== OXNAD1 – Oxidoreductase NAD binding domain containing 1 in Chlorocebus sabaeus ==

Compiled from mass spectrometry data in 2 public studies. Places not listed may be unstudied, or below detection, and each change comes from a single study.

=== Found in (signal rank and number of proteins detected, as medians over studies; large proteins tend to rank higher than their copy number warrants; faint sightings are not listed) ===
* Vero E6 cells (Chlorocebus sabaeus with Severe acute respiratory syndrome coronavirus 2) | rank 3900 of 6100 (1 study)
* Vero E6 cells | rank 4000 of 6100 (1 study)
* COS-7 cells | rank 5500 of 7900 (1 study)